Title: Dolichyl-diphosphooligosaccharide--protein glycosyltransferase subunit 1 (RPN1) in Felis catus

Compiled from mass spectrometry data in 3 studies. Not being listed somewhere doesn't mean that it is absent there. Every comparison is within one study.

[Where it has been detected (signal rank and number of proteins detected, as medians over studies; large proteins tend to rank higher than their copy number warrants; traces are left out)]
• renal cortex; #280 of 2600 (1 study)
• renal medulla; #360 of 2400 (1 study)
• oocytes; #420 of 3200 (1 study)
• connective tissue; #790 of 1800 (1 study)
• skeletal muscle; #1300 of 2100 (1 study)